Mouse RAW 264.7 macrophage proteins captured by 5′-triphosphate versus 5′-hydroxyl single-stranded RNA

Lysates of RAW 264.7 mouse macrophages were incubated with a short synthetic single-stranded RNA matching the 5′ end of the SARS coronavirus genome and carrying a 5′ triphosphate, and bound proteins were compared with those retained by the same RNA with a 5′ hydroxyl. A 5′ triphosphate on RNA is a viral signature recognised by RIG-I and IFIT proteins, because host mRNAs are capped.

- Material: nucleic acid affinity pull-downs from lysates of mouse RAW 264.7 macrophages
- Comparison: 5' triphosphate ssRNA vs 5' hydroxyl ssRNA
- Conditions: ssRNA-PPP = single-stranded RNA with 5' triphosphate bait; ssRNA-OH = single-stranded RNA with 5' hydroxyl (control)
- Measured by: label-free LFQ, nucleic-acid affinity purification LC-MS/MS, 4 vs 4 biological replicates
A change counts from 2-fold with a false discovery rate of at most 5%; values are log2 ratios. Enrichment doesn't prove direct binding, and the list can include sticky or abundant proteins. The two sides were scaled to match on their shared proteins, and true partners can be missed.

Of 479 proteins tested, 87 were enriched.

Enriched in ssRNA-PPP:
- Mitochondrial disaggregase (Clpb) [+16.7, 4/4 agree, q=1e-08]
- ATP-binding cassette sub-family F member 1 (Abcf1) [+16.2, 4/4 agree, q=2e-07]
- Probable ATP-dependent RNA helicase DDX46 (Ddx46) [+13.1, 4/4 agree, q=2e-08]
- 5'-3' exoribonuclease 2 (Xrn2) [+11.1, 4/4 agree, q=2e-08]
- CDKN2A-interacting protein (Cdkn2aip) [+11.0, 4/4 agree, q=1e-08]
- Activating signal cointegrator 1 complex subunit 3 (Ascc3) [+10.8, 4/4 agree, q=8e-07]
- Peroxisomal ATPase PEX6 (Pex6) [+8.8, 4/4 agree, q=0.0001]
- Cancer-related nucleoside-triphosphatase homolog (Ntpcr) [+8.5, 4/4 agree, q=3e-07]
- ATP synthase peripheral stalk subunit b, mitochondrial (Atp5pb) [+8.4, 4/4 agree, q=1e-06]
- Antiviral innate immune response receptor RIG-I (Rigi) [+7.7, 4/4 agree, q=3e-05]
- ATP synthase peripheral stalk subunit d, mitochondrial (Atp5pd) [+7.4, 4/4 agree, q=2e-08]
- ATP synthase peripheral stalk subunit OSCP, mitochondrial (Atp5po) [+6.2, 4/4 agree, q=2e-05]
- Cap-specific mRNA (nucleoside-2'-O-)-methyltransferase 1 (Cmtr1) [+6.2, 4/4 agree, q=1e-05]
- Nuclear cap-binding protein subunit 1 (Ncbp1) [+5.5, 4/4 agree, q=5e-05]
- ATP-dependent RNA helicase DHX15 (Dhx15) [+5.4, 4/4 agree, q=0.002]
- Chromosome-associated kinesin KIF4 (Kif4) [+5.3, 4/4 agree, q=0.004]
- 5'-3' exoribonuclease 1 (Xrn1) [+4.8, 4/4 agree, q=7e-06]
- ATP synthase peripheral stalk subunit F6, mitochondrial (Atp5pf) [+4.6, 4/4 agree, q=0.0004]
- ATP synthase F(1) complex subunit delta, mitochondrial (Atp5f1d) [+4.6, 4/4 agree, q=6e-05]
- CDKN2AIP N-terminal-like protein (Cdkn2aipnl) [+4.5, 4/4 agree, q=0.002]
- ATP synthase F(1) complex catalytic subunit beta, mitochondrial (Atp5f1b) [+4.4, 4/4 agree, q=2e-06]
- Putative helicase MOV-10 (Mov10) [+4.0, 4/4 agree, q=0.0002]
- RNA-splicing ligase RtcB homolog (Rtcb) [+3.9, 4/4 agree, q=0.0009]
- Zinc finger CCCH-type antiviral protein 1 (Zc3hav1) [+3.6, 4/4 agree, q=0.0007]
- Poly(U)-binding-splicing factor PUF60 (Puf60) [+3.6, 4/4 agree, q=2e-05]
- Serine and arginine-rich splicing factor 11 (Srsf11) [+3.4, 4/4 agree, q=2e-06]
- Small nuclear ribonucleoprotein Sm D1 (Snrpd1) [+3.0, 4/4 agree, q=0.008]
- RNA transcription, translation and transport factor protein (RTRAF) [+2.8, 4/4 agree, q=1e-05]
- RNA-binding motif, single-stranded-interacting protein 2 (Rbms2) [+2.8, 4/4 agree, q=0.0001]
- Small ribosomal subunit protein RACK1 (Rack1) [+2.6, 4/4 agree, q=0.008]
- Heterogeneous nuclear ribonucleoprotein D0 (Hnrnpd) [+2.3, 4/4 agree, q=5e-05]
- ATP-dependent RNA helicase DDX1 (Ddx1) [+2.3, 4/4 agree, q=0.0006]
- 14-3-3 protein gamma (Ywhag) [+2.1, 4/4 agree, q=0.03]
- Kinesin-1 heavy chain (Kif5b) [+2.1, 4/4 agree, q=0.004]
- ATP synthase F(1) complex subunit gamma, mitochondrial (Atp5f1c) [+2.0, 4/4 agree, q=0.009]
- ATP synthase F(1) complex subunit alpha, mitochondrial (Atp5f1a) [+1.9, 4/4 agree, q=4e-05]
- Large ribosomal subunit protein P1 (Rplp1) [+1.9, 4/4 agree, q=0.002]
- Small nuclear ribonucleoprotein Sm D2 (Snrpd2) [+1.8, 4/4 agree, q=0.01]
- Protein FAM98B (Fam98b) [+1.7, 4/4 agree, q=0.02]
- Large ribosomal subunit protein uL23 (Rpl23a) [+1.7, 4/4 agree, q=0.002]
- Large ribosomal subunit protein uL24 (Rpl26) [+1.6, 4/4 agree, q=0.009]
- Large ribosomal subunit protein uL2 (Rpl8) [+1.6, 4/4 agree, q=0.03]
- Splicing factor U2AF 35 kDa subunit (U2af1) [+1.6, 4/4 agree, q=0.02]
- Small nuclear ribonucleoprotein Sm D3 (Snrpd3) [+1.5, 4/4 agree, q=0.003]
- RNA-binding motif, single-stranded-interacting protein 1 (Rbms1) [+1.4, 4/4 agree, q=0.0005]
- Antiviral innate immune response effector IFIT1 (Ifit1) [+1.4, 4/4 agree, q=0.004]
- Large ribosomal subunit protein eL21 (Rpl21) [+1.4, 4/4 agree, q=0.006]
- Large ribosomal subunit protein eL28 (Rpl28) [+1.4, 4/4 agree, q=0.02]
- Large ribosomal subunit protein eL30 (Rpl30) [+1.4, 4/4 agree, q=0.004]
- Interferon induced protein with tetratricopeptide repeats 1B like 2 (Ifit1bl2) [+1.3, 4/4 agree, q=0.006]
- Large ribosomal subunit protein uL6 (Rpl9) [+1.3, 4/4 agree, q=0.0005]
- Large ribosomal subunit protein uL1 (Rpl10a) [+1.2, 4/4 agree, q=0.0009]
- Large ribosomal subunit protein eL6 (Rpl6) [+1.2, 4/4 agree, q=0.0005]
- Large ribosomal subunit protein eL13 (Rpl13) [+1.2, 4/4 agree, q=0.006]
- Large ribosomal subunit protein uL18 (Rpl5) [+1.2, 4/4 agree, q=0.0009]
- RNA-binding protein Musashi homolog 2 (Msi2) [+1.2, 4/4 agree, q=0.03]
- Large ribosomal subunit protein uL30 (Rpl7) [+1.1, 4/4 agree, q=0.006]
- Polyadenylate-binding protein 1 (Pabpc1) [+1.1, 4/4 agree, q=0.02]
- ELAV-like protein 1 (Elavl1) [+1.1, 4/4 agree, q=0.009]
- Lupus La protein homolog (Ssb) [+1.0, 4/4 agree, q=0.01]
- Small ribosomal subunit protein eS21 (Rps21) [+1.0, 4/4 agree, q=0.02]
- Large ribosomal subunit protein eL15 (Rpl15) [+1.0, 4/4 agree, q=0.003]

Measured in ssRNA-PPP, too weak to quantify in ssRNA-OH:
- tRNA-splicing endonuclease subunit Sen54 (Tsen54) [4/4 replicates]
- tRNA-splicing endonuclease subunit Sen2 (Tsen2) [4/4 replicates]
- tRNA-splicing endonuclease subunit Sen34 (Tsen34) [4/4 replicates]
- tRNA-splicing endonuclease subunit Sen15 (Tsen15) [4/4 replicates]
- Pre-mRNA cleavage complex 2 protein Pcf11 (Pcf11) [4/4 replicates]
- ATP-dependent RNA helicase DDX54 (Ddx54) [4/4 replicates]
- Kinesin-like protein KIF15 (Kif15) [4/4 replicates]
- Activating signal cointegrator 1 (Trip4) [4/4 replicates]
- Activating signal cointegrator 1 complex subunit 1 (Ascc1) [4/4 replicates]
- General transcription and DNA repair factor IIH helicase/translocase subunit XPB (Ercc3) [4/4 replicates]
- DNA repair protein RAD51 homolog 1 (Rad51) [4/4 replicates]
- DNA repair protein RAD51 homolog 3 (Rad51c) [4/4 replicates]
- SHC SH2 domain-binding protein 1 (Shcbp1) [4/4 replicates]
- 3'-5' exoribonuclease HELZ2 (Helz2) [4/4 replicates]
- Sphingosine-1-phosphate lyase 1 (Sgpl1) [4/4 replicates]
- ATP synthase F(0) complex subunit g, mitochondrial (Atp5mg) [4/4 replicates]
- General transcription factor IIH subunit 5 (Gtf2h5) [4/4 replicates]
- Kinesin-like protein KIF22 (Kif22) [4/4 replicates]
- General transcription factor IIH subunit 2 (Gtf2h2) [4/4 replicates]
- DNA repair protein RAD51 homolog 2 (Rad51b) [4/4 replicates]
- General transcription factor IIH subunit 4 (Gtf2h4) [4/4 replicates]
- Eukaryotic translation initiation factor 6 (Eif6) [4/4 replicates]
- GTP-binding nuclear protein Ran (Ran) [4/4 replicates]
- Dephospho-CoA kinase domain-containing protein (Dcakd) [4/4 replicates]
- Schlafen family member 5 (Slfn5) [4/4 replicates]

The antiviral sensor RIG-I and the antiviral protein ZAP (Zc3hav1) are enriched. Many other enriched proteins are nucleotide-binding ATPases, including ABCF1, CLPB, PEX6, NTPCR and subunits of mitochondrial ATP synthase, which suggests that the triphosphate is partly recognised as if it were ATP. All four subunits of the tRNA-splicing endonuclease, and RAD51 with its paralogues RAD51B and RAD51C, were detected with the triphosphate bait but not with the hydroxyl control.